## Proteins captured by the CyC32yne alkyne probe from Enterobacter cloacae cultures treated with the enhancer NV716

CyC32yne is an alkyne-tagged member of the Cyclipostin and Cyclophostin analog family, covalent inhibitors that react with active-site serine or cysteine residues of many bacterial enzymes. On its own it is inactive against Gram-negative bacteria, probably because it does not get through the outer membrane. The polyamino-isoprenyl enhancer NV716 makes that membrane leaky, so Enterobacter cloacae ATCC 23355 cultures were incubated overnight with the probe plus NV716, or with solvent plus NV716 as the background control. After lysis, probe-bound proteins were clicked to a desthiobiotin azide, captured on streptavidin beads and identified by mass spectrometry.

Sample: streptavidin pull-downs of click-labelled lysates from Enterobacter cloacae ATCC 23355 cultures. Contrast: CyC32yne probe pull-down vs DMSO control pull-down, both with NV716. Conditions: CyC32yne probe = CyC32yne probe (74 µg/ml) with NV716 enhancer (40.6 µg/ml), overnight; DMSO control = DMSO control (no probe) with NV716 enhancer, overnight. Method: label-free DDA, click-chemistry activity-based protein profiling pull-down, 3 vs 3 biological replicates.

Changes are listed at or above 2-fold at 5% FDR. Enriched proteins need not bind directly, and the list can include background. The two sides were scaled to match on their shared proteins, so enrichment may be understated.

Of 1273 proteins tested, 20 were enriched.

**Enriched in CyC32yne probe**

| gene | protein id | description | fold change |
| --- | --- | --- | --- |
| ECL_02740 | A0A0H3CKX4 | Lipid transporter ATP-binding/permease protein | 6.6-fold |
| secF | A0A0H3CHU8 | Protein-export membrane protein SecF | 5.4-fold |
| ECL_02464 | A0A0H3CLH7 | Protease 4 | 4.3-fold |
| ECL_04129 | A0A0H3CP16 | Serine transporter | 3.8-fold |
| tdcC | A0A0H3CQ30 | Threonine/serine transporter TdcC | 3.2-fold |
| ECL_00368 | A0A0H3CE97 | Proline/glycine betaine transporter | 2.7-fold |
| ECL_00600 | A0A0H3CG94 | Peptidyl-prolyl cis-trans isomerase | 2.6-fold |
| ECL_01133 | A0A0H3CFN7 | Peptide antibiotic transporter SbmA | 2.6-fold |
| glpT | A0A0H3CPH2 | sn-glycerol-3-phosphate transporter | 2.5-fold |
| mdoH | A0A0H3CKJ2 | Glucans biosynthesis glucosyltransferase H | 2.4-fold |
| gshB | A0A0H3CPE5 | Glutathione synthetase | 2.4-fold |
| corA | A0A0H3CTB2 | Magnesium transport protein CorA | 2.3-fold |
| ECL_00233 | A0A0H3CEW1 | Dipeptide transporter | 2.3-fold |
| ECL_00289 | A0A0H3CFD2 | Maltose/maltodextrin transport system permease protein | 2.3-fold |
| cyoB | A0A0H3CFT1 | Cytochrome bo(3) ubiquinol oxidase subunit 1 | 2.2-fold |
| ECL_02189 | A0A0H3CKP8 | Anaerobic dimethyl sulfoxide reductase, A subunit | 2.2-fold |
| ECL_02999 | A0A0H3CKZ9 | Cytochrome bd-I oxidase subunit I | 2.1-fold |
| ECL_00170 | A0A0H3CD47 | PTS system mannitol-specific EIICBA component | 2.1-fold |
| ECL_02998 | A0A0H3CPU9 | Cytochrome bd-I oxidase subunit II | 2.1-fold |
| ftsH | A0A0H3CS60 | ATP-dependent zinc metalloprotease FtsH | 2-fold |

Most proteins enriched by the probe sit in the inner membrane: amino-acid, osmolyte and sugar transporters, the Sec component SecF, the protease FtsH, and subunits of the cytochrome bo3 and bd-I oxidases. Protease 4, a serine peptidase, is the kind of enzyme expected to react with this chemistry. Because the probe is highly lipophilic, some of the membrane-protein enrichment may come from partitioning into the membrane rather than from covalent labelling of an active site.